== FOXO1 inhibition in mouse blastocysts paused for 2 days by mTOR inhibition ==

Mouse blastocysts were paused in vitro with the mTOR inhibitor RapaLink-1 for 2 days, with or without AS1842856, a small-molecule inhibitor of the transcription factor FOXO1. FOXO1 regulates energy metabolism and is needed for embryos to stay viable while paused.

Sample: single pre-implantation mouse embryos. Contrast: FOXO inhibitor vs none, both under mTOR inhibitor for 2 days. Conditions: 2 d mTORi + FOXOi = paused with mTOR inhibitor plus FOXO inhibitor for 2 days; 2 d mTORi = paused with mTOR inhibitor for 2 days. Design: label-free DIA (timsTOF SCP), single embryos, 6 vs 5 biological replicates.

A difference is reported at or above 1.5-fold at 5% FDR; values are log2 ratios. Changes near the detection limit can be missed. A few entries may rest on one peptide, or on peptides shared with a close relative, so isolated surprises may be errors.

Of 4616 proteins compared, 42 were higher and 89 lower in “2 d mTORi + FOXOi” than in “2 d mTORi”.

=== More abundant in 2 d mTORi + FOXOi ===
Immunoglobulin superfamily member 8 (Igsf8): +1.9, 6/6 agree; Lactadherin (Mfge8): +1.7, 6/6 agree; Protein S100-A13 (S100a13): +1.5, 6/6 agree; Aldehyde dehydrogenase, mitochondrial (Aldh2): +1.4, 6/6 agree; LIM domain-containing protein ajuba (Ajuba): +1.3, 6/6 agree; Mortality factor 4-like protein 2 (Morf4l2): +1.1, 6/6 agree; Actin-binding LIM protein 1 (Ablim1): +1.1, 6/6 agree; NAD(P) transhydrogenase, mitochondrial (Nnt): +1.1, 6/6 agree; Cell surface A33 antigen (Gpa33): +1.1, 6/6 agree; Leucine zipper putative tumor suppressor 2 (Lzts2): +1.0, 6/6 agree; Electrogenic aspartate/glutamate antiporter SLC25A12, mitochondrial (Slc25a12): +1.0, 5/5 agree; RIKEN cDNA A430005L14 gene (A430005L14Rik): +1.0, 5/5 agree; Pleckstrin homology domain-containing family A member 1 (Plekha1): +1.0, 5/5 agree; Protein PRRC2B (Prrc2b): +1.0, 6/6 agree; Dehydrogenase/reductase SDR family member 11 (Dhrs11): +1.0, 6/6 agree.
Polypeptide N-acetylgalactosaminyltransferase 14 (Galnt14): +1.0, 4/4 agree; Leucine-rich repeat-containing protein 20 (Lrrc20): +0.9, 6/6 agree; 28S rRNA (uridine-N(3))-methyltransferase (Spout1): +0.9, 6/6 agree; Phosphomannomutase 1 (Pmm1): +0.9, 6/6 agree; Ras-related protein Rap-2c (Rap2c): +0.8, 6/6 agree; Zinc finger protein 655 (Znf655): +0.8, 6/6 agree; Bromodomain-containing protein 8 (Brd8): +0.8, 6/6 agree; Sialidase-1 (Neu1): +0.8, 6/6 agree; Integrin alpha-V (Itgav): +0.8, 6/6 agree; 4-hydroxyphenylpyruvate dioxygenase-like protein (Hpdl): +0.7, 6/6 agree; Acetyl-coenzyme A synthetase 2-like, mitochondrial (Acss1): +0.7, 6/6 agree; A-kinase anchor protein 12 (Akap12): +0.7, 6/6 agree; Thioredoxin domain-containing protein 9 (Txndc9): +0.7, 6/6 agree; GTP-binding protein 4 (Gtpbp4): +0.7, 6/6 agree; Protein FAM25A (Fam25a): +0.7, 6/6 agree.
Mitochondrial import inner membrane translocase subunit Tim9 (Timm9): +0.7, 6/6 agree; Ran-binding protein 10 (Ranbp10): +0.7, 6/6 agree; Citramalyl-CoA lyase, mitochondrial (Clybl): +0.7, 6/6 agree; Myc box-dependent-interacting protein 1 (Bin1): +0.7, 6/6 agree; Small ribosomal subunit protein uS11m (Mrps11): +0.7, 6/6 agree; Prenylcysteine oxidase 1 (Pcyox1): +0.7, 6/6 agree; Importin subunit alpha-4 (Kpna3): +0.6, 6/6 agree; Renin receptor (Atp6ap2): +0.6, 6/6 agree; Pseudouridylate synthase RPUSD2 (Rpusd2): +0.6, 6/6 agree; Small ribosomal subunit protein bS21m (Mrps21): +0.6, 6/6 agree; Translation initiation factor IF-2, mitochondrial (Mtif2): +0.6, 6/6 agree; Large ribosomal subunit protein mL37 (Mrpl37): +0.6, 6/6 agree.

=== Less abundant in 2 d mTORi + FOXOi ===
Transcription factor MafF (Maff): -2.0, 6/6 agree; Prostatic acid phosphatase (Acp3): -1.9, 2/2 agree; Glutathione S-transferase A1 (Gsta1): -1.9, 6/6 agree; Protein amnionless (Amn): -1.8, 5/5 agree; Heat shock protein beta-1 (Hspb1): -1.6, 6/6 agree; Peroxiredoxin-like 2A (Prxl2a): -1.6, 6/6 agree; Choline transporter-like protein 4 (Slc44a4): -1.5, 6/6 agree; von Willebrand factor A domain-containing protein 5A (Vwa5a): -1.4, 6/6 agree.
H1 histone family, member X (H1f10): -1.4, 6/6 agree; Solute carrier family 15 member 2 (Slc15a2): -1.4, 6/6 agree; Amyloid-beta precursor protein (App): -1.3, 3/3 agree; Sarcoplasmic/endoplasmic reticulum calcium ATPase regulator ARLN (Arln): -1.3, 5/5 agree; Mediator of RNA polymerase II transcription subunit 24 (Med24): -1.3, 4/4 agree; Glycerophosphocholine phosphodiesterase GPCPD1 (Gpcpd1): -1.3, 6/6 agree; Eomesodermin homolog (Eomes): -1.3, 6/6 agree; Beta-1,4-N-acetylgalactosaminyltransferase 3 (B4galnt3): -1.2, 6/6 agree.
Cubilin (Cubn): -1.2, 5/5 agree; Legumain (Lgmn): -1.2, 6/6 agree; Lanosterol 14-alpha demethylase (Cyp51a1): -1.2, 6/6 agree; DNA (cytosine-5)-methyltransferase 3B (Dnmt3b): -1.2, 6/6 agree; V-type proton ATPase 116 kDa subunit a 4 (Atp6v0a4): -1.1, 6/6 agree; Polypeptide N-acetylgalactosaminyltransferase 2 (Galnt2): -1.1, 5/5 agree; Methyltransferase like 27 (Mettl27): -1.1, 6/6 agree; Alpha/beta hydrolase domain-containing protein 17C (Abhd17c): -1.1, 4/4 agree.
Reticulocalbin-1 (Rcn1): -1.1, 6/6 agree; Sushi domain-containing protein 2 (Susd2): -1.0, 5/5 agree; Lysine-specific demethylase 5A (Kdm5a): -1.0, 6/6 agree; Filamin-binding LIM protein 1 (Fblim1): -1.0, 5/5 agree; Claudin-3 (Cldn3): -1.0, 4/4 agree; Forkhead box protein K1 (Foxk1): -1.0, 6/6 agree; Specifically androgen-regulated gene protein (Sarg): -1.0, 6/6 agree; Keratin, type II cytoskeletal 7 (Krt7): -1.0, 6/6 agree.
Amine oxidase [flavin-containing] A (Maoa): -1.0, 6/6 agree; F-box/LRR-repeat protein 20 (Fbxl20): -0.9, 6/6 agree; Synaptic vesicle membrane protein VAT-1 homolog (Vat1): -0.9, 6/6 agree; Calcium-binding and coiled-coil domain-containing protein 1 (Calcoco1): -0.9, 6/6 agree; Beta-2-syntrophin (Sntb2): -0.9, 6/6 agree; MARCKS-related protein (Marcksl1): -0.9, 6/6 agree; U3 small nucleolar RNA-associated protein 6 homolog (Utp6): -0.9, 5/5 agree; Phosphatidylinositol 4-phosphate 3-kinase C2 domain-containing subunit alpha (Pik3c2a): -0.9, 6/6 agree.
Serine (or cysteine) peptidase inhibitor, clade B, member 6c (Serpinb6c): -0.9, 6/6 agree; SH3 domain-containing protein 21 (Sh3d21): -0.9, 6/6 agree; Splicing factor, arginine/serine-rich 19 (Scaf1): -0.9, 5/5 agree; Refilin-B (Rflnb): -0.9, 6/6 agree; PR domain zinc finger protein 2 (Prdm2): -0.9, 4/4 agree; Carbonic anhydrase 2 (Ca2): -0.9, 5/5 agree; Putative protein-lysine deacylase ABHD14B (Abhd14b): -0.9, 6/6 agree; Zyxin (Zyx): -0.9, 6/6 agree.
Unconventional myosin-Id (Myo1d): -0.9, 6/6 agree; PDZ and LIM domain protein 7 (Pdlim7): -0.9, 6/6 agree; Glutamine synthetase (Glul): -0.9, 6/6 agree; Receptor-type tyrosine-protein phosphatase alpha (Ptpra): -0.8, 6/6 agree; Ectonucleoside triphosphate diphosphohydrolase 1 (Entpd1): -0.8, 6/6 agree; Tyrosine-protein kinase Lyn (Lyn): -0.8, 6/6 agree; DNA (cytosine-5)-methyltransferase 3-like (Dnmt3l): -0.8, 6/6 agree; Proline-rich protein 14 (Prr14): -0.8, 6/6 agree.
Caspase-7 (Casp7): -0.8, 6/6 agree; Unconventional myosin-Ie (Myo1e): -0.8, 6/6 agree; Glycogen synthase kinase-3 alpha (Gsk3a): -0.8, 6/6 agree; Non-selective voltage-gated ion channel VDAC3 (Vdac3): -0.8, 6/6 agree; Prolyl 4-hydroxylase subunit alpha-1 (P4ha1): -0.8, 6/6 agree; Nidogen-1 (Nid1): -0.8, 6/6 agree; Stathmin-2 (Stmn2): -0.8, 6/6 agree; Brain acid soluble protein 1 (Basp1): -0.8, 6/6 agree.
Mevalonate kinase (Mvk): -0.7, 6/6 agree; Thymosin beta-4 (Tmsb4x): -0.7, 6/6 agree; Calponin-2 (Cnn2): -0.7, 6/6 agree; Putative helicase MOV-10 (Mov10): -0.7, 6/6 agree; Methylglutaconyl-CoA hydratase, mitochondrial (Auh): -0.7, 5/6 agree; Developmental pluripotency-associated protein 5A (Dppa5a): -0.7, 6/6 agree; N-acetyltaurine hydrolase (Pter): -0.7, 6/6 agree; DNA-binding protein SATB1 (Satb1): -0.7, 6/6 agree.
Disintegrin and metalloproteinase domain-containing protein 19 (Adam19): -0.7, 6/6 agree; Serpin H1 (Serpinh1): -0.7, 6/6 agree; Cytoskeleton-associated protein 4 (Ckap4): -0.7, 6/6 agree; Alpha-actinin-1 (Actn1): -0.7, 6/6 agree; Casein kinase I isoform epsilon (Csnk1e): -0.6, 6/6 agree; Aldehyde dehydrogenase family 3 member B2 (Aldh3b2): -0.6, 6/6 agree; Protein-tyrosine kinase 6 (Ptk6): -0.6, 6/6 agree; Liprin-beta-2 (Ppfibp2): -0.6, 6/6 agree.
Tropomyosin alpha-4 chain (Tpm4): -0.6, 6/6 agree; Protein Jumonji (Jarid2): -0.6, 6/6 agree; Sal-like protein 4 (Sall4): -0.6, 6/6 agree; Cytoplasmic protein NCK2 (Nck2): -0.6, 6/6 agree; Fibroblast growth factor receptor substrate 2 (Frs2): -0.6, 6/6 agree; Ras GTPase-activating-like protein IQGAP1 (Iqgap1): -0.6, 6/6 agree; Stathmin (Stmn1): -0.6, 6/6 agree; Huntingtin-interacting protein 1 (Hip1): -0.6, 6/6 agree.
Laminin subunit alpha-1 (Lama1): -0.6, 6/6 agree.

Amnionless and cubilin, partners in an endocytic receptor of the primitive endoderm lineage, are lower with the inhibitor, as are the trophectoderm factor Eomes and the methyltransferase Dnmt3b, suggesting effects on lineage-specific programs. Off-target effects of the inhibitor cannot be excluded.